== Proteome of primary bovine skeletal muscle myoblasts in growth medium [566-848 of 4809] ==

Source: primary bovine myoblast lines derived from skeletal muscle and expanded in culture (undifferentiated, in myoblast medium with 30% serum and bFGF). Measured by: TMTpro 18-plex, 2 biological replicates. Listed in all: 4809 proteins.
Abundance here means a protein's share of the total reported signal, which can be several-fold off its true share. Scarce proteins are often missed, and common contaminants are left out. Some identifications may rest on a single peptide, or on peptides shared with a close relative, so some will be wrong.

Gene,Protein,Abundance (ppm)
DAP,Death-associated protein 1,230
HDGF,Hepatoma-derived growth factor,230
EIF2S1,Eukaryotic translation initiation factor 2 subunit 1,230
HSPH1,Heat shock protein 105 kDa,230
EFHD2,EF-hand domain-containing protein D2,230
MTHFD1,MTHFD1 protein,230
TARDBP,TAR DNA binding protein,230
QARS1,Glutamine--tRNA ligase,230
SNRPA1,SNRPA1 protein,230
AP2B1,AP-2 complex subunit beta,230
PTMS,Parathymosin,230
PSMC4,26S proteasome regulatory subunit 6B,230
COPB1,Coatomer subunit beta,230
TMED10,Transmembrane emp24 domain-containing protein 10,230
MYO1B,Myosin IB,230
SPCS2,Signal peptidase complex subunit 2,230
SLC35B2,Solute carrier family 35 member B2,230
SRL,Sarcalumenin,220
TRIM28,Tripartite motif containing 28,220
EIF2S2,Eukaryotic translation initiation factor 2 subunit 2,220
A0A3Q1M659,"Ribonucleoprotein, PTB binding 1",220
PPIC,Peptidyl-prolyl cis-trans isomerase C,220
MRTO4,mRNA turnover protein 4 homolog,220
A0A3Q1LR67,Uncharacterized protein,220
MRPS21,Small ribosomal subunit protein bS21m,220
ACTL6A,ACTL6A protein,220
PTGIS,Prostacyclin synthase,220
TM9SF2,Transmembrane 9 superfamily member,220
C1QBP,"Complement component 1 Q subcomponent-binding protein, mitochondrial",220
TEX264,Testis expressed 264,220
DHRS4,Dehydrogenase/reductase SDR family member 4,220
CPT1A,Carnitine palmitoyltransferase 1A,220
NMT1,Glycylpeptide N-tetradecanoyltransferase 1,220
PDHB,"Pyruvate dehydrogenase E1 component subunit beta, mitochondrial",220
LGALS3BP,Galectin-3-binding protein,220
LMAN1,"Lectin, mannose binding 1",220
PSMD3,26S proteasome non-ATPase regulatory subunit 3,220
DPYSL3,DPYSL3 protein,220
IPO7,Importin 7,220
GLIPR2,GLI pathogenesis-related 2,220
MPDU1,Mannose-P-dolichol utilization defect 1,220
LAMP1,Lysosome-associated membrane glycoprotein 1,220
PLOD2,"Procollagen-lysine,2-oxoglutarate 5-dioxygenase 2",220
ETFA,"Electron transfer flavoprotein subunit alpha, mitochondrial",220
MRPL21,Large ribosomal subunit protein bL21m,210
FXR1,RNA-binding protein FXR1,210
CFL2,Cofilin-2,210
ACO2,"Aconitate hydratase, mitochondrial",210
GLRX3,Glutaredoxin-3,210
FLNB,Filamin B,210
FDPS,Farnesyl pyrophosphate synthase,210
YWHAE,14-3-3 protein epsilon,210
APOE,Apolipoprotein E,210
GALM,Galactose mutarotase,210
MTHFD2,"Bifunctional methylenetetrahydrofolate dehydrogenase/cyclohydrolase, mitochondrial",210
A0A3Q1LZP7,F-actin-capping protein subunit beta,210
PSMB4,Proteasome subunit beta type-4,210
GCLM,Glutamate--cysteine ligase regulatory subunit,210
M6PR,Cation-dependent mannose-6-phosphate receptor,210
VAPB,Vesicle-associated membrane protein-associated protein B,210
STRAP,Serine-threonine kinase receptor-associated protein,210
RPL38,Large ribosomal subunit protein eL38,210
LDLR,Low-density lipoprotein receptor,210
PYGL,"Glycogen phosphorylase, liver form",210
NUDC,Nuclear migration protein nudC,210
FKBP3,Peptidyl-prolyl cis-trans isomerase FKBP3,210
IDH3G,"Isocitrate dehydrogenase [NAD] subunit gamma, mitochondrial",210
NNT,"NAD(P) transhydrogenase, mitochondrial",210
SURF4,Surfeit locus protein 4,210
A0A3Q1NA67,Calsyntenin-3,210
ANP32A,Acidic leucine-rich nuclear phosphoprotein 32 family member A,210
ATP6V1A,V-type proton ATPase catalytic subunit A,210
FKBP4,Peptidyl-prolyl cis-trans isomerase FKBP4,210
RWDD1,RWD domain containing 1,210
ACAA2,"3-ketoacyl-CoA thiolase, mitochondrial",210
SLC25A1,"Tricarboxylate transport protein, mitochondrial",210
PARP1,Poly [ADP-ribose] polymerase,210
HDHD2,Haloacid dehalogenase-like hydrolase domain-containing protein 2,210
PPID,Peptidyl-prolyl cis-trans isomerase D,210
ACOT13,Acyl-CoA thioesterase 13,200
UBE2L3,Ubiquitin-conjugating enzyme E2 L3,200
ANTXR2,Anthrax toxin receptor,200
YKT6,Synaptobrevin homolog YKT6,200
MRRF,"Ribosome-recycling factor, mitochondrial",200
CDC37,Hsp90 co-chaperone Cdc37,200
RHOA,Transforming protein RhoA,200
ERGIC1,Endoplasmic reticulum-golgi intermediate compartment 1,200
TUBA4A,Tubulin alpha-4A chain,200
A0A3Q1M4X8,PVR cell adhesion molecule,200
SQLE,Squalene epoxidase,200
AARS1,AARS protein,200
CAPZA1,F-actin-capping protein subunit alpha-1,200
FABP4,"Fatty acid-binding protein, adipocyte",200
RPA1,Replication protein A subunit,200
LMNB1,LMNB1 protein,200
MYL6,Myosin light polypeptide 6,200
PSMA1,Proteasome subunit alpha type-1,200
A0A3Q1MJ97,Synaptophysin like 1,200
A0A3Q1LU20,Zinc finger protein 207,200
ERO1A,ERO1-like protein alpha,200
A0A3Q1LTB9,Coagulation factor XIII A chain,200
EIF3A,Eukaryotic translation initiation factor 3 subunit A,200
A0A3Q1LVQ8,Zinc finger Ran-binding domain-containing protein 2,200
CYC1,"Cytochrome c1, heme protein, mitochondrial",200
DDX1,ATP-dependent RNA helicase DDX1,200
GNS,N-acetylglucosamine-6-sulfatase,200
SAMM50,Sorting and assembly machinery component 50 homolog,200
DDX3X,DEAD-box helicase 3 X-linked,200
A0A3Q1LQ62,A-kinase anchoring protein 11,200
ILK,Scaffold protein ILK,200
RPL14,Large ribosomal subunit protein eL14,200
DCTN6,Dynactin subunit 6,200
NIF3L1,NIF3-like protein 1,200
UBE2J1,Ubiquitin conjugating enzyme E2 J1,200
LRPPRC,Leucine rich pentatricopeptide repeat containing,200
OXCT1,Succinyl-CoA:3-ketoacid-coenzyme A transferase,200
AKR1B1,Aldo-keto reductase family 1 member B1,200
CAST,Calpastatin,200
COQ5,"2-methoxy-6-polyprenyl-1,4-benzoquinol methylase, mitochondrial",200
A0A3Q1LMJ1,WW domain binding protein 2,200
OLA1,Obg-like ATPase 1,200
EHD2,EH-domain containing 2,200
ENO3,Beta-enolase,200
MYO1C,Unconventional myosin-Ic,200
PRDX4,Peroxiredoxin-4,190
ASAH1,Acid ceramidase,190
UQCRC1,"Cytochrome b-c1 complex subunit 1, mitochondrial",190
CHORDC1,Cysteine and histidine-rich domain-containing protein 1,190
FERMT2,FERMT2 protein,190
RTN3,Reticulon-3,190
ARPC1A,Actin-related protein 2/3 complex subunit 1A,190
SIPA1L1,Signal induced proliferation associated 1 like 1,190
GLB1,Beta-galactosidase,190
EHD4,EH domain containing 4,190
DLD,"Dihydrolipoyl dehydrogenase, mitochondrial",190
SH3GL1,Endophilin-A2,190
CACYBP,Calcyclin-binding protein,190
DCAF7,DDB1 and CUL4 associated factor 7,190
NDUFB5,"NADH dehydrogenase [ubiquinone] 1 beta subcomplex subunit 5, mitochondrial",190
PAIP1,PAIP1 protein,190
UBE2D3,Ubiquitin-conjugating enzyme E2 D3,190
RPS20,Small ribosomal subunit protein uS10,190
NEXN,Nexilin F-actin binding protein,190
ESYT1,Extended synaptotagmin 1,190
GARS1,GARS protein,190
p97bcnt2,Bucentaur-2,190
PGM1,Phosphoglucomutase-1,190
FUS,RNA-binding protein FUS,190
NDUFB3,NADH dehydrogenase [ubiquinone] 1 beta subcomplex subunit 3,190
RPL26,Large ribosomal subunit protein uL24,190
GMFB,Glia maturation factor beta,190
CCT4,T-complex protein 1 subunit delta,190
UPP1,Uridine phosphorylase,190
FARSB,FARSB protein,190
LUM,Lumican,190
RBM8A,RNA-binding protein 8A,190
AK2,"Adenylate kinase 2, mitochondrial",180
TTYH3,Protein tweety homolog,180
BUB3,Mitotic checkpoint protein BUB3,180
CTBP2,C-terminal-binding protein 2,180
EIF3H,Eukaryotic translation initiation factor 3 subunit H,180
PON2,Serum paraoxonase/arylesterase 2,180
PPME1,Protein phosphatase methylesterase 1,180
A0A3S5ZPM7,Nucleolar and coiled-body phosphoprotein 1,180
IMMT,MICOS complex subunit MIC60,180
ATP6V1C1,V-type proton ATPase subunit C 1,180
KHDRBS1,"KH RNA binding domain containing, signal transduction associated 1",180
PHRF1,PHD and ring finger domains 1,180
CHTOP,Chromatin target of PRMT1 protein,180
LONP1,"Lon protease homolog, mitochondrial",180
EIF3D,Eukaryotic translation initiation factor 3 subunit D,180
COPA,Coatomer subunit alpha,180
LOC100299281,PKS_ER domain-containing protein,180
UBE2M,NEDD8-conjugating enzyme Ubc12,180
CFDP2,Craniofacial development protein 2,180
CTNNB1,Catenin beta-1,180
SRSF9,SFRS9 protein,180
UBE2E3,Ubiquitin-conjugating enzyme E2 E3,180
GALNS,Galactosamine (N-acetyl)-6-sulfatase,180
SSB,Lupus La protein homolog,180
PRMT5,Protein arginine N-methyltransferase 5,180
MAGOHB,Protein mago nashi homolog 2,180
CSPG4,Chondroitin sulfate proteoglycan 4,180
RDX,Radixin,180
G3BP2,G3BP stress granule assembly factor 2,180
EHD1,EH domain-containing protein 1,180
PSME3,Proteasome activator subunit 3,180
PSMD11,26S proteasome non-ATPase regulatory subunit 11,180
MAT2A,S-adenosylmethionine synthase,180
ITGAV,Integrin alpha-V,180
USP4,Ubiquitin carboxyl-terminal hydrolase 4,180
F6PWM7,Aminoacyl tRNA synthetase complex interacting multifunctional protein 1,180
TXNRD2,"Thioredoxin reductase 2, mitochondrial",180
EXOSC1,Exosome component 1,180
SNRPB2,Small nuclear ribonucleoprotein polypeptide B2,180
ATIC,Bifunctional purine biosynthesis protein ATIC,170
FAM210B,Chromosome 20 open reading frame 108 ortholog,170
HDGFL3,HDGF like 3,170
SLC2A3,"Solute carrier family 2, facilitated glucose transporter member 3",170
ACAT1,"Acetyl-CoA acetyltransferase, mitochondrial",170
SNX3,Sorting nexin-3,170
ALDH7A1,Alpha-aminoadipic semialdehyde dehydrogenase,170
NANS,N-acetylneuraminate synthase,170
ETFB,Electron transfer flavoprotein subunit beta,170
DPP7,DPP7 protein,170
MT-ND5,NADH-ubiquinone oxidoreductase chain 5,170
RAB21,Ras-related protein Rab-21,170
EIF3I,Eukaryotic translation initiation factor 3 subunit I,170
STAT3,Signal transducer and activator of transcription,170
NOP58,NOP58 ribonucleoprotein,170
ETF1,Eukaryotic peptide chain release factor subunit 1,170
LBR,LBR protein,170
SEC31A,"SEC31 homolog A, COPII coat complex component",170
EIF6,Eukaryotic translation initiation factor 6,170
EIF3J,Eukaryotic translation initiation factor 3 subunit J,170
PSMD1,26S proteasome non-ATPase regulatory subunit 1,170
MCM3,DNA replication licensing factor MCM3,170
FGF2,Fibroblast growth factor 2,170
BCLAF1,BCL2 associated transcription factor 1,170
IARS1,IARS protein,170
PSME1,Proteasome activator complex subunit 1,170
EIF2B4,Translation initiation factor eIF2B subunit delta,170
PICALM,Phosphatidylinositol binding clathrin assembly protein,170
FKBP8,Peptidylprolyl isomerase,170
RAN,GTP-binding nuclear protein Ran,170
LMBRD1,Lysosomal cobalamin transport escort protein LMBD1,170
THY1,Thy-1 cell surface antigen,170
FUBP1,Far upstream element binding protein 1,170
UBA1,Ubiquitin-like modifier-activating enzyme 1,170
A0A3Q1MRD9,Eukaryotic translation initiation factor 4B,170
COLGALT1,Procollagen galactosyltransferase 1,170
TIMM44,Mitochondrial import inner membrane translocase subunit TIM44,170
YBX1,Y-box-binding protein 1,170
S100A13,Protein S100-A13,170
ACTR1A,Actin related protein 1A,170
RAB8A,Ras-related protein Rab-8A,170
SF3A2,Splicing factor 3A subunit 2,170
RTN4,Reticulon,170
RAB35,RAB35 protein,160
TSPAN3,Tetraspanin-3,160
LOC132346797,Non-histone chromosomal protein HMG-17,160
COL1A2,Collagen alpha-2(I) chain,160
PSMD4,26S proteasome non-ATPase regulatory subunit 4,160
EDF1,Endothelial differentiation-related factor 1,160
ARL2,ADP-ribosylation factor-like protein 2,160
TMEM43,TMEM43 protein,160
PITPNB,Phosphatidylinositol transfer protein beta isoform,160
CAT,Catalase,160
TEX2,Testis expressed 2,160
CCDC9,Coiled-coil domain containing 9,160
RPS15,Small ribosomal subunit protein uS19,160
YTHDF2,YTH domain-containing family protein 2,160
F1MWH2,Adenosylhomocysteinase like 1,160
PARVA,Parvin alpha,160
AIFM1,Apoptosis inducing factor mitochondria associated 1,160
NIBAN2,Niban apoptosis regulator 2,160
KDSR,3-ketodihydrosphingosine reductase,160
PTP4A2,PTP4A2 protein,160
UQCRQ,Cytochrome b-c1 complex subunit 8,160
AP1M1,AP-1 complex subunit mu-1,160
A0A3Q1MQ83,Biliverdin reductase A,160
SLC25A11,Mitochondrial 2-oxoglutarate/malate carrier protein,160
ACSL4,Acyl-CoA synthetase long chain family member 4,160
GPD2,"Glycerol-3-phosphate dehydrogenase, mitochondrial",160
A0A3Q1LJ21,Nuclear factor 1,160
DNAJB11,DnaJ homolog subfamily B member 11,160
AGPAT5,1-acylglycerol-3-phosphate O-acyltransferase 5,160
DDT,D-dopachrome decarboxylase,160
BZW2,Basic leucine zipper and W2 domains 2,160
AK3,"GTP:AMP phosphotransferase AK3, mitochondrial",160
TMSB4,Thymosin beta-4,160
RAB18,Ras-related protein Rab-18,160
PSAT1,Phosphoserine aminotransferase,160
PSMD8,26S proteasome non-ATPase regulatory subunit 8,160
A0A3Q1M022,G protein nucleolar 3,160
SOAT1,O-acyltransferase,160
AHSA1,"AHA1, activator of heat shock 90kDa protein ATPase homolog 1 (Yeast)",160
TBCA,Tubulin-specific chaperone A,160
RNASEH2C,Ribonuclease H2 subunit C,160
CHCHD3,MICOS complex subunit MIC19,160
HSD17B10,3-hydroxyacyl-CoA dehydrogenase type-2,160
PPP2R1A,Serine/threonine-protein phosphatase 2A 65 kDa regulatory subunit A alpha isoform,160
SWAP70,Switch-associated protein 70,160